Title: SDC2, Syndecan, Gallus gallus

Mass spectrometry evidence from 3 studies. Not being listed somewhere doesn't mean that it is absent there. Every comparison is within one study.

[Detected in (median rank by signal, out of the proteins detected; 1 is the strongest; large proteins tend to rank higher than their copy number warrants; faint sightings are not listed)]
embryonic fibroblasts — #790 of 2300 (1 study)
brain — #4000 of 6300 (1 study)

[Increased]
day 15 vs day 1 of chondrogenic culture — chondrogenic micromass cultures from chicken embryonic limb bud chondroprogenitor cells — 5-fold (n=3)
day 6 vs day 1 of chondrogenic culture — chondrogenic micromass cultures from chicken embryonic limb bud chondroprogenitor cells — 7-fold (n=3)